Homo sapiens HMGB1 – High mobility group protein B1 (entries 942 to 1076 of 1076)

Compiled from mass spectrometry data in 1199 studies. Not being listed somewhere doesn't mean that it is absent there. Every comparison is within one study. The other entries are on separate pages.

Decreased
  human Ff-I01 iPSCs differentiated into hepatocyte-like cells in 2D culture; day 7 of differentiation vs day 0 iPSCs: 1.7-fold (n=3)
  human Ff-I01 iPSCs differentiated into hepatocyte-like cells in 2D culture; day 9 of differentiation vs day 0 iPSCs: 1.8-fold (n=3)
  human Ff-I01 iPSCs differentiated into hepatocyte-like cells in 2D culture; day 11 of differentiation vs day 0 iPSCs: 1.7-fold (n=3)
  human Ff-I01 iPSCs differentiated into hepatocyte-like cells in 2D culture; day 13 of differentiation vs day 0 iPSCs: 3.5-fold (n=3); this study has 2 more such comparisons
  lysosomes isolated by Lyso-IP from human K562 CRISPRi cells (total lysosomal extract); ATP6V1E1 knockdown vs non-targeting control: 2.3-fold (n=3)
  human K562 chronic myeloid leukemia cells and their imatinib-resistant derivative ImR; imatinib-resistant ImR vs parental K562, both drug-free: 1.5-fold (n=4)
  immortalized human KM155C25 skeletal muscle satellite cells; differentiation day 3 (72 h) vs proliferating myoblasts (day -1): 1.5-fold (n=3)
  immortalized human KM155C25 skeletal muscle satellite cells; differentiation day 4 (96 h) vs proliferating myoblasts (day -1): 1.8-fold (n=3)
  fresh-frozen tumour tissue from patients with liver or bile duct cancers; hepatocellular carcinoma vs intrahepatic cholangiocarcinoma on normal liver: 2.4-fold (n=6)
  formalin-fixed paraffin-embedded liver tissue from patients with hepatocellular carcinoma; lymphocyte-rich hepatocellular carcinoma vs adjacent normal tissue: 1.5-fold (n=13)
  monocyte-derived myeloid cells from healthy human blood donors vs monocytes from healthy human blood donors; M1 macrophages vs monocytes: 2.7-fold (n=3)
  monocyte-derived myeloid cells from healthy human blood donors vs monocytes from healthy human blood donors; M2 macrophages vs monocytes: 2.3-fold (n=3)
  human MCF10A cells; TGF-β1 (10 days) vs untreated: 1.4-fold (n=2)
  human MDA-MB-231 breast cancer cells; palbociclib (7 days) vs DMSO, in serum-containing medium: 3.2-fold (n=2)
  human MDA-MB-231 breast cancer cells; palbociclib (7 days) vs DMSO, serum-free medium for the last 24 h: 2.7-fold (n=3)
  serum-free culture medium of human MDA-MB-231 breast cancer cells; palbociclib (7 days) vs DMSO: 1.6-fold (n=3)
  human MDA-MB-231 breast cancer cells vs human MCF-10A breast epithelial cells; MDA-MB-231 triple-negative breast cancer cells vs non-tumorigenic MCF-10A cells: 1.8-fold (n=9)
  human MDA-MB-435 cells; CPYPP (10 µM, 24 h) vs untreated: 1.7-fold (n=2)
  WHO grade I meningioma tumour tissue from patients; formalin-fixed paraffin-embedded vs fresh frozen preservation: 3.1-fold (n=8)
  human MHH-ES-1 Ewing sarcoma cells with doxycycline-inducible EWSR1-FLI1 shRNA; doxycycline-induced EWSR1-FLI1 knockdown vs untreated: 1.6-fold (n=3)
  mitochondria isolated from human MOLM-13 Cas9-expressing leukemia cells; COX4I1 sgRNA vs control sgRNA: 1.6-fold (n=3)
  surface proteins of human monocyte-derived macrophages differentiated in culture from CD14+ blood monocytes; interferon gamma (M1 polarisation) vs M-CSF-only control: 2.7-fold (n=2)
  primary human myotubes differentiated in culture from skeletal muscle myoblasts in serum-free medium; IGF1 supplementation vs none, day 7 of differentiation: 1.6-fold (n=4)
  primary human myotubes differentiated in culture from skeletal muscle myoblasts in serum-free medium; IGF1 supplementation vs none, day 8 of differentiation: 1.9-fold (n=4)
  primary human myotubes differentiated in culture from skeletal muscle myoblasts in serum-free medium; IGF1 supplementation vs none, day 9 of differentiation: 1.6-fold (n=4)
  primary human myotubes differentiated in culture from skeletal muscle myoblasts in serum-free medium; IGF1 supplementation vs none, day 10 of differentiation: 2-fold (n=4)
  primary human myotubes differentiated in culture from skeletal muscle myoblasts in serum-free medium; day 10 vs day 1 of differentiation, with IGF1: 2.7-fold (n=4)
  human PaTu-8902 pancreatic cancer cells; 5 uM brequinar (24 h) vs DMSO: 2.5-fold (n=3)
  human PaTu-8902 pancreatic cancer cells; 500 nM brequinar (7 days) vs DMSO: 1.3-fold (n=3)
  human PC3 prostate cancer cells vs human RWPE-1 benign prostate epithelial cells; PC3 prostate cancer cells vs benign RWPE-1 cells, both in MEM: 2.2-fold (n=3)
  human ReNcell neural stem cells differentiated into neurons; day 18 vs day 0 of neuronal induction, 2D culture: 1.7-fold (n=2)
  human ReNcell neural stem cells differentiated into neurons; day 18 vs day 0 of neuronal induction, 3D culture: 2.2-fold (n=2)
  in vitro differentiated human SGBS adipocytes; 10 µM TCBPS vs DMSO (4 days): 1.6-fold (n=4)
  in vitro differentiated human SGBS adipocytes; 10 µM TBBPS vs DMSO (8 days): 1.7-fold (n=4)
  in vitro differentiated human SGBS adipocytes; 10 µM TCBPS vs DMSO (8 days): 1.8-fold (n=4)
  human SH-SY5Y neuroblastoma cells; heterozygous USP7 knockout vs wild type, differentiated: 1.5-fold (n=3)
  human SH-SY5Y neuroblastoma cells; retinoic acid in 10% FBS for 6 days vs undifferentiated: 3.3-fold (n=3)
  human SH-SY5Y neuroblastoma cells; retinoic acid then retinoic acid plus TPA in 10% FBS for 6 days vs undifferentiated: 2.6-fold (n=3)
  human SH-SY5Y neuroblastoma cells; retinoic acid in 3% FBS for 6 days vs undifferentiated: 2.3-fold (n=3)
  human SH-SY5Y neuroblastoma cells; retinoic acid then retinoic acid plus TPA in 3% FBS for 6 days vs undifferentiated: 1.6-fold (n=3)
  in vitro stimulated primary human T cells; chronic vs acute stimulation at day 6: 1.6-fold (n=3)
  intact dorsal forebrain-enriched telencephalic organoids grown from human H9 embryonic stem cells; day 90 vs day 60: 1.3-fold (n=3)
  PMA-differentiated human THP-1 macrophages vs human THP-1 cells; PMA-differentiated M0 macrophages vs undifferentiated THP-1 monocytes: 1.8-fold (n=3)
  human thymus tissue; type B3 thymoma vs type A thymoma: 6.1-fold (n=5)
  tumour interstitial fluid from human skin tumour biopsies; squamous cell carcinoma vs basal cell carcinoma: 2.4-fold (n=7)
  human UM-Chor1 chordoma cells expressing Cas9; TBXT-inhibiting DARPin D4 vs control DARPin E3_5, both with non-targeting sgRNA: 1.6-fold (n=3)
  human WI-38 fibroblast cells; aging vs control: 4.3-fold

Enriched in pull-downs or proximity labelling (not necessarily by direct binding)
  anti-FLAG pull-downs from human 293 cells transfected with FLAG-AK2 vs anti-FLAG pull-downs from human 293 cells transfected with empty vector; FLAG-AK2 pull-down vs empty vector pull-down, both SDA crosslinked in cells: 2.1-fold (n=3)
  RIME pull-downs from human 42D enzalutamide-resistant prostate cancer cells; ARNTL pull-down vs IgG, enzalutamide-resistant 42D cells: 2.7-fold (n=4)
  surface-biotinylated proteins from immortalized human astrocyte cell line; biotin-labelled surface pull-down vs no-biotin control: quantified only in Astro biotin (n=3)
  BioID streptavidin pull-downs of BirA*-ARGLU1 from human Flp-In T-REx 293 cells vs streptavidin pull-downs of BirA* control from human Flp-In T-REx 293 cells; BirA*-ARGLU1 pull-down vs BirA* alone, both vehicle-treated: quantified only in ARGLU1 vehicle (n=2)
  chromatin immunoprecipitates from doxycycline-induced human H9-TCF7L1 embryonic stem cells; anti-FLAG (FLAG-TCF7L1) pull-down vs IgG control: 8.5-fold (n=3)
  streptavidin pull-downs of biotinylated nuclear proteins from human HCT116 cells; RBM42-APEX2 pull-down vs parental control without APEX2, untreated: 3.7-fold (n=3)
  streptavidin pull-downs of biotinylated nuclear proteins from human HCT116 cells; RBM42-APEX2 pull-down vs parental control without APEX2, both etoposide-treated: 5.2-fold (n=3)
  APEX proximity-labelling streptavidin pull-downs from human HEK293 cells expressing mu-opioid receptor; EYA4-APEX vs cytosolic APEX: 7.7-fold (n=3)
  streptavidin pull-downs of biotinylated proteins from human HEK293 Flp-In T-REx cells expressing FLAG-TurboID constructs; full-length RNPS1-TurboID vs NLS-TurboID control: 2.6-fold (n=4)
  streptavidin pull-downs from human HEK293 cells; EHMT2-BirA*Flag pull-down vs BirA*Flag alone: 26-fold (n=3)
  pull-downs with recombinant K57A-Rlig1 from lysates of human HEK293 Rlig1-knockout cells vs pull-downs with beads alone from lysates of human HEK293 Rlig1-knockout cells; K57A-Rlig1 pull-down vs bead control, menadione-treated cells: 3.5-fold (n=3)
  human HEK293T cells, nucleus proximity-labeling samples; BmTyr with Cu labeling vs untransfected: quantified only in BmTyr Cu (n=3)
  anti-GFP chromatin pull-downs from human HEK293T cells with doxycycline-induced GFP-tagged protein; ZBTB11-GFP pull-down vs GFP alone: quantified only in ZBTB11-GFP (n=2)
  anti-GFP chromatin pull-downs from human HEK293T cells with doxycycline-induced GFP-tagged protein; ZBTB7A-GFP pull-down vs GFP alone: quantified only in ZBTB7A-GFP (n=2)
  streptavidin-bead pull-downs from human HEK293T cell lysate; nucleosome pull-down vs empty beads: 40-fold (n=3)
  streptavidin-bead pull-downs from human HEK293T cell lysate; chromatosome (unmodified H1.2) pull-down vs empty beads: 31-fold (n=3)
  anti-HA pull-downs from nuclear lysates of human HEK293T cells; CHD6-HA pull-down vs IgG control: quantified only in CHD6-HA (n=3)
  RIME pull-downs from human LNCaP prostate cancer cells; ARNTL pull-down vs IgG, cells treated with enzalutamide for 48 h: 2.2-fold (n=4)
  anti-Flag BAR pull-downs from human MCF7-Tet-Off cells with inducible ERα-Flag; ERα-Flag BAR without doxycycline vs with doxycycline (ERα-Flag silenced): 4.7-fold (n=3)
  RIME pull-downs from human MCF-7 cells; ERα pull-down vs IgG, both DMSO-treated: 2.2-fold (n=4)
  RIME pull-downs from human MCF-7 cells; ERα pull-down vs IgG, both dTRIM24-treated: 2.6-fold (n=4)
  RIME pull-downs from human MCF7 cells; anti-ER pull-down vs rabbit IgG, both DMSO-treated: 2.4-fold (n=4)
  RIME pull-downs from human MCF7 cells; anti-ER pull-down vs rabbit IgG, both Nutlin-treated: 2.3-fold (n=4)
  streptavidin pull-downs of cell-surface proximity-labelled human MEL562 melanoma cells; TLR7 probe vs IgG control: 5.4-fold (n=3)
  streptavidin pull-downs of biotinylated proteins from human MRC-5/hTERT lung fibroblasts expressing TurboID fusions; IRF9-TurboID vs TurboID-GFP, both with IFN-α2 for 120 min: quantified only in IRF9 120 min (n=3)
  KMT2A-rearranged B-cell precursor acute lymphoblastic leukemia patient-derived xenograft cells isolated from spleens of NSG mice; surface biotinylation pull-down vs non-biotinylated control: 5.1-fold (n=11)
  Ni-NTA pull-downs of RNF4-TULIP2 constructs from human U2OS cells; RNF4-TULIP2 pull-down vs RNF4-TULIP2-ΔGG pull-down: quantified only in RNF4-TULIP2 (n=2)
  anti-EVI1 RIME pull-downs from human UCSD/AML1 cells; EVI1 pull-down vs IgG control: quantified only in EVI1 pull-down (n=2)
  RIME chromatin pull-downs from human VCaP cells; AR pull-down vs normal rabbit serum control pull-down, both with DHT for 2 h: quantified only in AR DMSO DHT (n=3)

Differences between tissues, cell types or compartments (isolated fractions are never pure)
  Homo sapiens; primary adipocytes vs stromal vascular fraction: 3-fold lower (n=7)
  guanidine-HCl extracts of thoracic aortic aneurysm tissue from patients; anion exchange early peak vs protein extract: 15-fold higher (n=3)
  guanidine-HCl extracts of thoracic aortic aneurysm tissue from patients; anion exchange late peak vs early peak: 19-fold lower (n=3)
  extracellular vesicles isolated by density gradient from postmortem brain tissue of individuals with Alzheimer's disease; density fraction 4 (endo-lysosomal-enriched EVs) vs fraction 1 (plasma membrane-enriched EVs): 2.5-fold lower (n=8)
  extracellular vesicles isolated by density gradient from postmortem brain tissue of individuals with Alzheimer's disease; density fraction 7 (mitochondria-enriched EVs) vs fraction 4 (endo-lysosomal-enriched EVs): 2.6-fold lower (n=8)
  extracellular vesicles isolated by density gradient from postmortem brain tissue of individuals with Alzheimer's disease; density fraction 8 vs fraction 1: 4.7-fold lower (n=5)
  Homo sapiens culture medium; CAF secretome vs colorectal cancer cell secretome: 1.8-fold lower (n=9)
  Homo sapiens CD4+ T cells; nucleus vs cytosol, resting cells: 2.9-fold lower (n=3)
  Homo sapiens CD4+ T cells; membrane/organelle fraction vs cytosol, resting cells: 1.5-fold lower (n=3)
  Homo sapiens cultured cells; nucleus vs cytoplasm in mock-infected cells: 2.6-fold lower (n=4)
  conditioned medium of human DiFi colorectal cancer cells; exomeres vs extracellular vesicle pellet, 2D culture: 2.5-fold higher (n=3)
  conditioned medium of human DiFi colorectal cancer cells; supermeres vs extracellular vesicle pellet, 2D culture: 11-fold higher (n=3)
  conditioned medium of human DiFi colorectal cancer cells; exomeres vs extracellular vesicle pellet, 3D culture: 2.3-fold higher (n=3)
  laser-capture microdissected formalin-fixed lung tissue from humans; fibroblastic foci vs IPF alveoli: 1.7-fold higher (n=12)
  Homo sapiens foreskin fibroblasts; nuclear vs cytoplasmic fraction, mock-infected: 6.3-fold lower (n=3)
  Homo sapiens plasma membrane; HBMEC/ciB vs hCMEC/D3 plasma membrane: 3.2-fold higher (n=3)
  human HEK293T cells expressing cleavable epitope-tagged REEP5; microsomes vs cell lysate: 1.9-fold higher (n=3)
  Homo sapiens; KURAMOCHI vs OVSAHO cells: 2.5-fold higher (n=6)
  Homo sapiens; KURAMOCHI vs NIHOVCAR3 cells: 2-fold higher (n=6)
  sorted cells of the IDH1-mutant astrocytoma-derived line LGG275 after growth factor withdrawal; CD44-negative GLAST-negative oligodendrocyte-like cells vs CD44-positive GLAST-positive astrocyte-like cells: 2.2-fold higher (n=3)
  Homo sapiens; MCF-7 vs HEK293 cells: 2-fold higher (n=3)
  extracellular vesicles from human MDA-MB-231 breast cancer cells; MoVes vs small EVs: 11-fold lower (n=3)
  Homo sapiens; monocytes vs CD8+ T cells: 2.1-fold lower (n=4)
  human neural stem cells; nucleus vs whole cell input: 2.5-fold higher (n=4)
  human neural stem cells; nucleus vs cytosol: 3.3-fold higher (n=4)
  Homo sapiens; hSYN1::dTomato+ neurons vs SOX2::EGFP+ progenitors at day 40: 1.4-fold higher (n=3)
  Homo sapiens cell surface; RS4;11 B-ALL cells vs EBV B lymphoblastoid cells: 2.9-fold higher (n=3)
  Homo sapiens; SCC-25 cells vs HSC-6 cells: 2.1-fold higher (n=3)
  Homo sapiens; skull vs pelvis: 2.5-fold lower (n=15)
  Homo sapiens; tumor cell compartment vs stroma compartment, primary tumor: 6.1-fold higher (n=12)
  human SW480 colorectal cancer cells; small extracellular vesicles vs cell lysate: 1000-fold lower (n=3)
  human SW480 colorectal cancer cells; large extracellular vesicles vs cell lysate: 180-fold lower (n=3)
  human SW480 colorectal cancer cells; small membrane-bound remnants vs cell lysate: 40-fold lower (n=3)
  human SW620 colorectal cancer cells; small extracellular vesicles vs cell lysate: 650-fold lower (n=3)
  human SW620 colorectal cancer cells; large extracellular vesicles vs cell lysate: 620-fold lower (n=3)
  human SW620 colorectal cancer cells; small membrane-bound remnants vs cell lysate: 140-fold lower (n=3)
  Homo sapiens trophectoderm stem cells; extracellular vesicles vs whole cell lysate: 14-fold lower (n=6)

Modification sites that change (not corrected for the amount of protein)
  K127 acetylation (P09429): human HAP1 cells; HDAC3 knockout with catalytically inactive HDAC3 vs wild type: 1.7-fold lower (n=3)
  K128 acetylation (P09429): human HAP1 cells; HDAC3 knockout with catalytically inactive HDAC3 vs wild type: 1.4-fold lower (n=3)
  K141 acetylation (P09429): human HAP1 cells; HDAC3 knockout with catalytically inactive HDAC3 vs wild type: 1.6-fold lower (n=3)
  K157 acetylation (P09429): human HAP1 cells; HDAC3 knockout with catalytically inactive HDAC3 vs wild type: 1.5-fold lower (n=3)
  K177 acetylation (P09429): human HAP1 cells; MS-275 (3 µM, 6 h) vs untreated: 1.3-fold higher (n=3)
  K177 acetylation (P09429): human HAP1 cells; MS-275 (3 µM, 24 h) vs untreated: 2.1-fold higher (n=3)
  K177 acetylation (P09429): human HAP1 cells; HDAC3 knockout with catalytically inactive HDAC3 vs wild type: 1.4-fold lower (n=3)
  K43 acetylation (P09429): human HAP1 cells; HDAC3 knockout with catalytically inactive HDAC3 vs wild type: 1.3-fold lower (n=3)
  K50 acetylation (P09429): human HAP1 cells; HDAC3 knockout with catalytically inactive HDAC3 vs wild type: 1.4-fold lower (n=3)
  K59 acetylation (P09429): human HAP1 cells; HDAC3 knockout with catalytically inactive HDAC3 vs wild type: 1.5-fold lower (n=3)
  K65 acetylation (P09429): human HAP1 cells; HDAC3 knockout with catalytically inactive HDAC3 vs wild type: 1.5-fold lower (n=3)
  K90 acetylation (P09429): human HAP1 cells; HDAC3 knockout with catalytically inactive HDAC3 vs wild type: 1.6-fold lower (n=3)
  S100 phosphorylation (P09429): human MM.1S multiple myeloma cells; 18 nM carfilzomib (24 h) vs DMSO: 28-fold higher (n=3)
  S121 phosphorylation (P09429): human BT-474 cells; 10% serum (10 min) vs untreated: 3-fold higher (n=4)
  S121 phosphorylation (P09429): human PANC-1 pancreatic carcinoma cells; vvDD-IL2 vaccinia virus infection vs mock: 4.2-fold higher (n=4)
  S35 phosphorylation (P09429): human cardiac myocytes (HCM) in culture; 10% serum (10 min) vs untreated: 2.5-fold higher (n=4)
  S35 phosphorylation (P09429): human HaCaT cells; 10% serum (10 min) vs untreated: 2.4-fold higher (n=4)
  S35 phosphorylation (P09429): mononuclear cells from acute myeloid leukemia patient blood, snap-frozen; overnight delay vs direct processing, both snap-frozen: 5.7-fold higher (n=2)
  S35 phosphorylation (P09429): human OVCAR5 ovarian cancer cells; cisplatin for 24 h vs untreated, V5 control cells: 3.5-fold lower (n=4)
  S35 phosphorylation (P09429): human OVCAR5 ovarian cancer cells; cisplatin for 24 h vs untreated, V5-CT45 cells: 2.6-fold lower (n=4)
  S35 phosphorylation (P09429): human PANC-1 pancreatic carcinoma cells; vvDD-IL2 vaccinia virus infection vs mock: 2.1-fold higher (n=4)
  Y109 phosphotyrosine (P09429): orthotopic xenograft tumours of human HPAF-II pancreatic cancer cells in NSG mice; ETC-159 (56 h) vs vehicle: 3.6-fold lower (n=5)